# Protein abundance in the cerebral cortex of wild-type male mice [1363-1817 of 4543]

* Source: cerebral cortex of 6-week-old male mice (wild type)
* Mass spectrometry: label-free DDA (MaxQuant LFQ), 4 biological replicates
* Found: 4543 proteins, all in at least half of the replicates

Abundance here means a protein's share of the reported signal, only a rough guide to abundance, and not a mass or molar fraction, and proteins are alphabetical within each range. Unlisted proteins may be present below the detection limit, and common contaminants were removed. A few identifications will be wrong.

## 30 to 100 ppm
Abca3 (Phospholipid-transporting ATPase ABCA3); Abhd12 (Lysophosphatidylserine lipase ABHD12); Acaa1a/Acaa1b (3-ketoacyl-CoA thiolase A, peroxisomal); Acadvl (Very long-chain specific acyl-CoA dehydrogenase, mitochondrial); Aco1 (Cytoplasmic aconitate hydratase); Acot11 (Acyl-coenzyme A thioesterase 11); Acsf2 (Medium-chain acyl-CoA ligase ACSF2, mitochondrial); Acsl1 (Long-chain-fatty-acid--CoA ligase 1); Actn2 (Alpha-actinin-2); Adam11 (Disintegrin and metalloproteinase domain-containing protein 11); Adcy9 (Adenylate cyclase type 9); Adcyap1r1 (Pituitary adenylate cyclase-activating polypeptide type I receptor); Adgrl1 (Adhesion G protein-coupled receptor L1); Adprh (ADP-ribosylhydrolase ARH1); Adsl (Adenylosuccinate lyase); Adss2 (Adenylosuccinate synthetase isozyme 2).
Afg3l2 (Mitochondrial inner membrane m-AAA protease component AFG3L2); Ahsg (Alpha-2-HS-glycoprotein); Aimp1 (Aminoacyl tRNA synthase complex-interacting multifunctional protein 1); Ak3 (GTP:AMP phosphotransferase AK3, mitochondrial); Ak5 (Adenylate kinase isoenzyme 5); Akap7 (A-kinase anchor protein 7 isoform alpha); Akap9 (A-kinase anchor protein 9); Akr7a2 (Aflatoxin B1 aldehyde reductase member 2); Aldh1a1 (Aldehyde dehydrogenase 1A1); Aldh9a1 (4-trimethylaminobutyraldehyde dehydrogenase); Ank3 (Ankyrin-3); Anp32e (Acidic leucine-rich nuclear phosphoprotein 32 family member E); Ap3b1 (AP-3 complex subunit beta-1); Ap3s1 (AP-3 complex subunit sigma-1); Apmap (Adipocyte plasma membrane-associated protein); Appl1 (DCC-interacting protein 13-alpha).
Arf4 (ADP-ribosylation factor 4); Arfip2 (Arfaptin-2); Arhgap44 (Rho GTPase-activating protein 44); Arhgef7 (Rho guanine nucleotide exchange factor 7); Arl1 (ADP-ribosylation factor-like protein 1); Armc1 (Armadillo repeat-containing protein 1); Asap1 (Arf-GAP with SH3 domain, ANK repeat and PH domain-containing protein 1); Ass1 (Argininosuccinate synthase); Astn1 (Astrotactin-1); Atad3a (ATPase family AAA domain-containing protein 3A); Atic (Bifunctional purine biosynthesis protein ATIC); Bag5 (BAG family molecular chaperone regulator 5); Bag6 (Large proline-rich protein BAG6); Bcat1 (Branched-chain-amino-acid aminotransferase, cytosolic); Bles03 (UPF0696 protein C11orf68 homolog); Blvra (Biliverdin reductase A).
Blvrb (Flavin reductase (NADPH)); Btbd17 (BTB/POZ domain-containing protein 17); C1qc (Complement C1q subcomponent subunit C); Cab39 (Calcium-binding protein 39); Cacng3 (Voltage-dependent calcium channel gamma-3 subunit); Calu (Calumenin); Camkk2 (Calcium/calmodulin-dependent protein kinase kinase 2); Caskin1 (Caskin-1); Ccs (Copper chaperone for superoxide dismutase); Ccsap (Centriole, cilia and spindle-associated protein); Cd82 (CD82 antigen); Cdc42se2 (CDC42 small effector protein 2); Cdv3 (Protein CDV3); Celf1 (CUGBP Elav-like family member 1); Celf4 (CUGBP Elav-like family member 4); Chmp6 (Charged multivesicular body protein 6).
Chordc1 (Cysteine and histidine-rich domain-containing protein 1); Chtop (Chromatin target of PRMT1 protein); Ciapin1 (Anamorsin); Clpp (ATP-dependent Clp protease proteolytic subunit, mitochondrial); Clybl (Citramalyl-CoA lyase, mitochondrial); Cmas (N-acylneuraminate cytidylyltransferase); Cntfr (Ciliary neurotrophic factor receptor subunit alpha); Cntnap2 (Contactin-associated protein-like 2); Copa (Coatomer subunit alpha); Copb2 (Coatomer subunit beta'); Cops8 (COP9 signalosome complex subunit 8); Coq9 (Ubiquinone biosynthesis protein COQ9, mitochondrial); Cpd (Carboxypeptidase D); Cpsf6 (Cleavage and polyadenylation specificity factor subunit 6); Crkl (Crk-like protein); Crocc (Rootletin).
Crtc1 (CREB-regulated transcription coactivator 1); Cryab (Alpha-crystallin B chain); Cryz (Quinone oxidoreductase); Csnk2a2 (Casein kinase II subunit alpha'); Cstf1 (Cleavage stimulation factor subunit 1); Ctnnd1 (Catenin delta-1); Ctnnd2 (Catenin delta-2); Cttnbp2 (Cortactin-binding protein 2); Cul1 (Cullin-1); Cul2 (Cullin-2); Cul5 (Cullin-5); Cyfip1 (Cytoplasmic FMR1-interacting protein 1); Cygb (Cytoglobin); Cyp46a1 (Cholesterol 24-hydroxylase); Cyth2 (Cytohesin-2); Dad1 (Dolichyl-diphosphooligosaccharide--protein glycosyltransferase subunit DAD1).
Dbt (Lipoamide acyltransferase component of branched-chain alpha-keto acid dehydrogenase complex, mitochondrial); Dclk2 (Serine/threonine-protein kinase DCLK2); Dcps (m7GpppX diphosphatase); Dctn3 (Dynactin subunit 3); Dctn4 (Dynactin subunit 4); Ddx17 (Probable ATP-dependent RNA helicase DDX17); Ddx3y (ATP-dependent RNA helicase DDX3Y); Dgkb (Diacylglycerol kinase beta); Dgkz (Diacylglycerol kinase zeta); Dlgap1 (Disks large-associated protein 1); Dlgap2 (Disks large-associated protein 2); Dlgap3 (Disks large-associated protein 3); Dlgap4 (Disks large-associated protein 4); Dnaja3 (DnaJ homolog subfamily A member 3, mitochondrial); Dnajb11 (DnaJ homolog subfamily B member 11); Dnajb6 (DnaJ homolog subfamily B member 6).
Dnajc11 (DnaJ homolog subfamily C member 11); Dpp3 (Dipeptidyl peptidase 3); Dtd1 (D-aminoacyl-tRNA deacylase 1); Dync1i2 (Cytoplasmic dynein 1 intermediate chain 2); Dync1li2 (Cytoplasmic dynein 1 light intermediate chain 2); Efr3b (Protein EFR3 homolog B); Ehd1 (EH domain-containing protein 1); Eif2s2 (Eukaryotic translation initiation factor 2 subunit 2); Eif2s3x (Eukaryotic translation initiation factor 2 subunit 3, X-linked); Eif3a (Eukaryotic translation initiation factor 3 subunit A); Eif3c (Eukaryotic translation initiation factor 3 subunit C); Eif3f (Eukaryotic translation initiation factor 3 subunit F); Eif3h (Eukaryotic translation initiation factor 3 subunit H); Eif3i (Eukaryotic translation initiation factor 3 subunit I); Eif4a3 (Eukaryotic initiation factor 4A-III); Elavl4 (ELAV-like protein 4).
Endod1 (Endonuclease domain-containing 1 protein); Ephx2 (Bifunctional epoxide hydrolase 2); Epm2aip1 (EPM2A-interacting protein 1); Erc2 (ERC protein 2); Ergic1 (Endoplasmic reticulum-Golgi intermediate compartment protein 1); Eri3 (ERI1 exoribonuclease 3); Erlin2 (Erlin-2); Ermn (Ermin); Etfdh (Electron transfer flavoprotein-ubiquinone oxidoreductase, mitochondrial); Exoc2 (Exocyst complex component 2); Exoc4 (Exocyst complex component 4); Fam136a (Protein FAM136A); Fam169a (Soluble lamin-associated protein of 75 kDa); Farp1 (FERM, ARHGEF and pleckstrin domain-containing protein 1); Farsb (Phenylalanine--tRNA ligase beta subunit); Fbxo41 (F-box only protein 41).
Fdps (Farnesyl pyrophosphate synthase); Fech (Ferrochelatase, mitochondrial); Fgf12 (Fibroblast growth factor 12); Fhl1 (Four and a half LIM domains protein 1); Fkbp4 (Peptidyl-prolyl cis-trans isomerase FKBP4); Fkbp8 (Peptidyl-prolyl cis-trans isomerase FKBP8); Fmn2 (Formin-2); Fn3krp (Ketosamine-3-kinase); Ftl1 (Ferritin light chain 1); Fubp1 (Far upstream element-binding protein 1); Fyn (Tyrosine-protein kinase Fyn); Gabarapl2 (Gamma-aminobutyric acid receptor-associated protein-like 2); Gabbr1 (Gamma-aminobutyric acid type B receptor subunit 1); Gabrb2 (Gamma-aminobutyric acid receptor subunit beta-2); Gabrb3 (Gamma-aminobutyric acid receptor subunit beta-3); Gabrg2 (Gamma-aminobutyric acid receptor subunit gamma-2).
Gars1 (Glycine--tRNA ligase); Gatd1 (Glutamine amidotransferase-like class 1 domain-containing protein 1); Gatm (Glycine amidinotransferase, mitochondrial); Gcsh (Glycine cleavage system H protein, mitochondrial); Gk (Glycerol kinase); Glrx3 (Glutaredoxin-3); Glrx5 (Glutaredoxin-related protein 5, mitochondrial); Gna13 (Guanine nucleotide-binding protein subunit alpha-13); Gnai3 (Guanine nucleotide-binding protein G(i) subunit alpha-3); Gng7 (Guanine nucleotide-binding protein G(I)/G(S)/G(O) subunit gamma-7); Gnl1 (Guanine nucleotide-binding protein-like 1); Gpr37l1 (G-protein coupled receptor 37-like 1); Gria1 (Glutamate receptor 1); Grin2b (Glutamate receptor ionotropic, NMDA 2B); Grm2 (Metabotropic glutamate receptor 2); Grpel1 (GrpE protein homolog 1, mitochondrial).
Gspt1 (Eukaryotic peptide chain release factor GTP-binding subunit ERF3A); Gsr (Glutathione reductase, mitochondrial); Gsto1 (Glutathione S-transferase omega-1); Guk1 (Guanylate kinase); Hexb (Beta-hexosaminidase subunit beta); Hgs (Hepatocyte growth factor-regulated tyrosine kinase substrate); Hibch (3-hydroxyisobutyryl-CoA hydrolase, mitochondrial); Hip1r (Huntingtin-interacting protein 1-related protein); Hnrnpf (Heterogeneous nuclear ribonucleoprotein F); Hsdl1 (Inactive hydroxysteroid dehydrogenase-like protein 1); Hspa1a/Hspa1b (Heat shock 70 kDa protein 1A); Htt (Huntingtin); Huwe1 (E3 ubiquitin-protein ligase HUWE1); Hycc2 (Hyccin 2); Idi1 (Isopentenyl-diphosphate Delta-isomerase 1); Ilf3 (Interleukin enhancer-binding factor 3).
Impact (Protein IMPACT); Inpp4a (Inositol polyphosphate-4-phosphatase type I A); Ipo9 (Importin-9); Iqsec2 (IQ motif and SEC7 domain-containing protein 2); Isyna1 (Inositol-3-phosphate synthase 1); Itpr1 (Inositol 1,4,5-trisphosphate-gated calcium channel ITPR1); Itsn1 (Intersectin-1); Jpt1 (Jupiter microtubule associated homolog 1); Kars1 (Lysine--tRNA ligase); Kazn (Kazrin); Kbtbd11 (Kelch repeat and BTB domain-containing protein 11); Kif3b (Kinesin-like protein KIF3B); Kif5c (Kinesin heavy chain isoform 5C); Klc1 (Kinesin light chain 1); Kpna4 (Importin subunit alpha-3); Lactb (Serine beta-lactamase-like protein LACTB, mitochondrial).
Lamtor3 (Ragulator complex protein LAMTOR3); Lingo1 (Leucine-rich repeat and immunoglobulin-like domain-containing nogo receptor-interacting protein 1); Lrp1 (Prolow-density lipoprotein receptor-related protein 1); Lypla1 (Acyl-protein thioesterase 1); Lztfl1 (Leucine zipper transcription factor-like protein 1); Macf1 (Microtubule-actin cross-linking factor 1, isoforms 1/2/3/4); Madd (MAP kinase-activating death domain protein); Mat2a (S-adenosylmethionine synthase isoform type-2); Mboat7 (Membrane-bound acylglycerophosphatidylinositol O-acyltransferase MBOAT7); Mecp2 (Methyl-CpG-binding protein 2); Mecr (Enoyl-[acyl-carrier-protein] reductase, mitochondrial); Mesd (LRP chaperone MESD); Mfn2 (Mitofusin-2); Mink1 (Misshapen-like kinase 1); Mlf2 (Myeloid leukemia factor 2); Mlycd (Malonyl-CoA decarboxylase, mitochondrial).
Mob4 (MOB-like protein phocein); Mpst (3-mercaptopyruvate sulfurtransferase); Mras (Ras-related protein M-Ras); Mrpl12 (Large ribosomal subunit protein bL12m); Mt-Cyb (Cytochrome b); mt-Nd2 (NADH-ubiquinone oxidoreductase chain 2); mt-Nd3 (NADH-ubiquinone oxidoreductase chain 3); Mtcl3 (Microtubule cross-linking factor 3); Mtdh (Protein LYRIC); Mthfd1 (C-1-tetrahydrofolate synthase, cytoplasmic); Mthfd1l (Monofunctional C1-tetrahydrofolate synthase, mitochondrial); Mtrex (Exosome RNA helicase MTR4); Mtx1 (Metaxin-1); Mydgf (Myeloid-derived growth factor); Naa10/Naa11 (N-alpha-acetyltransferase 10); Nae1 (NEDD8-activating enzyme E1 regulatory subunit).
Nampt (Nicotinamide phosphoribosyltransferase); Nbea (Neurobeachin); Nckipsd (NCK-interacting protein with SH3 domain); Ndufab1 (Acyl carrier protein, mitochondrial); Nectin1 (Nectin-1); Nf1 (Neurofibromin); Nif3l1 (NIF3-like protein 1); Nipsnap3b (Protein NipSnap homolog 3B); Nlgn2 (Neuroligin-2); Nptx1 (Neuronal pentraxin-1); Numbl (Numb-like protein); Opa3 (Optic atrophy 3 protein homolog); Pacsin2 (Protein kinase C and casein kinase substrate in neurons protein 2); Pcdhga4 (Protocadherin gamma-A4); Pcsk1n (ProSAAS); Pdap1 (28 kDa heat- and acid-stable phosphoprotein).
Pdcd10 (Programmed cell death protein 10); Pdcd5 (Programmed cell death protein 5); Pdcd6ip (Programmed cell death 6-interacting protein); Pde1b (Dual specificity calcium/calmodulin-dependent 3',5'-cyclic nucleotide phosphodiesterase 1B); Pdk2 ([Pyruvate dehydrogenase (acetyl-transferring)] kinase isozyme 2, mitochondrial); Pdp1 ([Pyruvate dehydrogenase [acetyl-transferring]]-phosphatase 1, mitochondrial); Pfdn1 (Prefoldin subunit 1); Pfdn2 (Prefoldin subunit 2); Pfdn5 (Prefoldin subunit 5); Picalm (Phosphatidylinositol-binding clathrin assembly protein); Pigs (GPI-anchor transamidase component PIGS); Pik3r4 (Phosphoinositide 3-kinase regulatory subunit 4); Pithd1 (PITH domain-containing protein 1); Pitpnm1 (Membrane-associated phosphatidylinositol transfer protein 1); Pitpnm2 (Membrane-associated phosphatidylinositol transfer protein 2); Pkia (cAMP-dependent protein kinase inhibitor alpha).
Plpbp (Pyridoxal phosphate homeostasis protein); Plppr4 (Phospholipid phosphatase-related protein type 4); Pnn (Pinin); Pnp (Purine nucleoside phosphorylase); Pnpo (Pyridoxine-5'-phosphate oxidase); Ppil1 (Peptidyl-prolyl cis-trans isomerase-like 1); Ppm1a (Protein phosphatase 1A); Ppp1r11 (E3 ubiquitin-protein ligase PPP1R11); Ppp1r1a (Protein phosphatase 1 regulatory subunit 1A); Ppp1r3g (Protein phosphatase 1 regulatory subunit 3G); Ppp2ca (Serine/threonine-protein phosphatase 2A catalytic subunit alpha isoform); Ppp6c (Serine/threonine-protein phosphatase 6 catalytic subunit); Ppt1 (Palmitoyl-protein thioesterase 1); Praf2 (PRA1 family protein 2); Prep (Prolyl endopeptidase); Prepl (Prolyl endopeptidase-like).
Prkar1a (cAMP-dependent protein kinase type I-alpha regulatory subunit); Prkca (Protein kinase C alpha type); Prkcsh (Glucosidase 2 subunit beta); Prpf19 (Pre-mRNA-processing factor 19); Prpsap1 (Phosphoribosyl pyrophosphate synthase-associated protein 1); Prpsap2 (Phosphoribosyl pyrophosphate synthase-associated protein 2); Prrt1 (Proline-rich transmembrane protein 1); Prxl2b (Prostamide/prostaglandin F synthase); Psmc2 (26S proteasome regulatory subunit 7); Psmd5 (26S proteasome non-ATPase regulatory subunit 5); Psmd6 (26S proteasome non-ATPase regulatory subunit 6); Ptbp1 (Polypyrimidine tract-binding protein 1); Ptgds (Prostaglandin-H2 D-isomerase); Ptk2b (Protein-tyrosine kinase 2-beta); Ptpn11 (Tyrosine-protein phosphatase non-receptor type 11); Ptpra (Receptor-type tyrosine-protein phosphatase alpha).
Purg (Purine-rich element-binding protein gamma); Pycr3 (Pyrroline-5-carboxylate reductase 3); Rab15 (Ras-related protein Rab-15); Rab21 (Ras-related protein Rab-21); Rab4b (Ras-related protein Rab-4B); Rab8a (Ras-related protein Rab-8A); Rabgap1 (Rab GTPase-activating protein 1); Rabgef1 (Rab5 GDP/GTP exchange factor); Rac3 (Ras-related C3 botulinum toxin substrate 3); Rap1gap (Rap1 GTPase-activating protein 1); Rapgef2 (Rap guanine nucleotide exchange factor 2); Rasgrp1 (RAS guanyl-releasing protein 1); Rb1cc1 (RB1-inducible coiled-coil protein 1); Rbbp4 (Histone-binding protein RBBP4); Rbbp9 (Serine hydrolase RBBP9); Rbm12 (RNA-binding protein 12).
Rbm14 (RNA-binding protein 14); Rbm8a (RNA-binding protein 8A); Rbp1 (Retinol-binding protein 1); Rbx1 (E3 ubiquitin-protein ligase RBX1); Reep2 (Receptor expression-enhancing protein 2); Rgs17 (Regulator of G-protein signaling 17); Rims1 (Regulating synaptic membrane exocytosis protein 1); Rnh1 (Ribonuclease inhibitor); Rnmt (mRNA cap guanine-N(7) methyltransferase); Rplp1 (Large ribosomal subunit protein P1); Rras2 (Ras-related protein R-Ras2); RTRAF (RNA transcription, translation and transport factor protein); Ryr2 (Ryanodine receptor 2); Sae1 (SUMO-activating enzyme subunit 1); Safb (Scaffold attachment factor B1); Sbf1 (Myotubularin-related protein 5).
Scai (Protein SCAI); Scamp3 (Secretory carrier-associated membrane protein 3); Scamp4 (Secretory carrier-associated membrane protein 4); Sccpdh (Saccharopine dehydrogenase-like oxidoreductase); Scn2a (Sodium channel protein type 2 subunit alpha); Scp2 (Sterol carrier protein 2); Scrn3 (Secernin-3); Scyl2 (SCY1-like protein 2); Sdc3 (Syndecan-3); Sec14l2 (SEC14-like protein 2); Sec23a (Protein transport protein Sec23A); Sec31b (Protein transport protein Sec31B); Sec61b (Protein transport protein Sec61 subunit beta); Septin4 (Septin-4); Serpina1e (Alpha-1-antitrypsin 1-5); Serpina3k (Serine protease inhibitor A3K).
Serpinb6 (Serpin B6); Sgta (Small glutamine-rich tetratricopeptide repeat-containing protein alpha); Sgtb (Small glutamine-rich tetratricopeptide repeat-containing protein beta); Sh3bgrl (Adapter Sh3bgrl); Sh3gl1 (Endophilin-A2); Shank1 (SH3 and multiple ankyrin repeat domains protein 1); Shank2 (SH3 and multiple ankyrin repeat domains protein 2); Slc12a2 (Solute carrier family 12 member 2); Slc25a23 (Mitochondrial adenyl nucleotide antiporter SLC25A23); Slc25a51 (Mitochondrial nicotinamide adenine dinucleotide transporter SLC25A51); Slc44a1 (Choline transporter-like protein 1); Slc6a7 (Sodium-dependent proline transporter); Slc7a5 (Large neutral amino acids transporter small subunit 1); Slc9a1 (Sodium/hydrogen exchanger 1); Slirp (SRA stem-loop-interacting RNA-binding protein, mitochondrial); Slmap (Sarcolemmal membrane-associated protein).
Snap29 (Synaptosomal-associated protein 29); Snph (Syntaphilin); Snrnp200 (U5 small nuclear ribonucleoprotein 200 kDa helicase); Snrnp70 (U1 small nuclear ribonucleoprotein 70 kDa); Snrpa (U1 small nuclear ribonucleoprotein A); Snrpc (U1 small nuclear ribonucleoprotein C); Snrpd2 (Small nuclear ribonucleoprotein Sm D2); Snrpe (Small nuclear ribonucleoprotein E); Snx12 (Sorting nexin-12); Snx2 (Sorting nexin-2); Snx3 (Sorting nexin-3); Sorbs2 (Sorbin and SH3 domain-containing protein 2); Sparcl1 (SPARC-like protein 1); Srgap3 (SLIT-ROBO Rho GTPase-activating protein 3); Sri (Sorcin); Srm (Spermidine synthase).
Srp68 (Signal recognition particle subunit SRP68); Srsf1 (Serine/arginine-rich splicing factor 1); Stam (Signal transducing adapter molecule 1); Strn (Striatin); Stt3b (Dolichyl-diphosphooligosaccharide--protein glycosyltransferase subunit STT3B); Stxbp5 (Syntaxin-binding protein 5); Stxbp5l (Syntaxin-binding protein 5-like); Stxbp6 (Syntaxin-binding protein 6); Sult4a1 (Sulfotransferase 4A1); Syap1 (Synapse-associated protein 1); Syne1 (Nesprin-1); Synj2bp (Synaptojanin-2-binding protein); Syt7 (Synaptotagmin-7); Tars1 (Threonine--tRNA ligase 1, cytoplasmic); Tbc1d10b (TBC1 domain family member 10B); Tbcb (Tubulin-folding cofactor B).
Tbk1 (Serine/threonine-protein kinase TBK1); Them4 (Acyl-coenzyme A thioesterase THEM4); Timm10 (Mitochondrial import inner membrane translocase subunit Tim10); Timm29 (Mitochondrial import inner membrane translocase subunit Tim29); Timm50 (Mitochondrial import inner membrane translocase subunit TIM50); Tiprl (TIP41-like protein); Tmem121b (Transmembrane protein 121B); Tmem256 (Transmembrane protein 256); Tmem30a (Cell cycle control protein 50A); Tmem38a (Trimeric intracellular cation channel type A); Tmem94 (Transmembrane protein 94); Tmem9b (Transmembrane protein 9B); Tmx3 (Protein disulfide-isomerase TMX3); Tmx4 (Thioredoxin-related transmembrane protein 4); Tnik (Traf2 and NCK-interacting protein kinase); Tpd52 (Tumor protein D52).
Tpd52l2 (Tumor protein D54); Tpp1 (Tripeptidyl-peptidase 1); Trappc9 (Trafficking protein particle complex subunit 9); Trim28 (Transcription intermediary factor 1-beta); Trim9 (E3 ubiquitin-protein ligase TRIM9); Tsfm (Elongation factor Ts, mitochondrial); Tsg101 (Tumor susceptibility gene 101 protein); Tsr2 (Pre-rRNA-processing protein TSR2 homolog); Ttr (Transthyretin); Ttyh3 (Protein tweety homolog 3); Twf1 (Twinfilin-1); Txnrd1 (Thioredoxin reductase 1, cytoplasmic); Txnrd2 (Thioredoxin reductase 2, mitochondrial); U2af2 (Splicing factor U2AF 65 kDa subunit); Uba3 (NEDD8-activating enzyme E1 catalytic subunit); Uba5 (Ubiquitin-like modifier-activating enzyme 5).
Ubap2l (Ubiquitin-associated protein 2-like); Ube2i (SUMO-conjugating enzyme UBC9); Ube2k (Ubiquitin-conjugating enzyme E2 K); Ube2v2 (Ubiquitin-conjugating enzyme E2 variant 2); Ubxn6 (UBX domain-containing protein 6); Ufc1 (Ubiquitin-fold modifier-conjugating enzyme 1); Ufm1 (Ubiquitin-fold modifier 1); Upf1 (Regulator of nonsense transcripts 1); Uso1 (General vesicular transport factor p115); Usp7 (Ubiquitin carboxyl-terminal hydrolase 7); Usp9x (Ubiquitin carboxyl-terminal hydrolase 9X); Vamp4 (Vesicle-associated membrane protein 4); Vat1 (Synaptic vesicle membrane protein VAT-1 homolog); Vbp1 (Prefoldin subunit 3); Vmp1 (Vacuole membrane protein 1); Vps26a (Vacuolar protein sorting-associated protein 26A).
Vps28 (Vacuolar protein sorting-associated protein 28 homolog); Vps45 (Vacuolar protein sorting-associated protein 45); Wasl (Actin nucleation-promoting factor WASL); Wdr13 (WD repeat-containing protein 13); Wdr47 (WD repeat-containing protein 47); Xpnpep1 (Xaa-Pro aminopeptidase 1); Xpo7 (Exportin-7).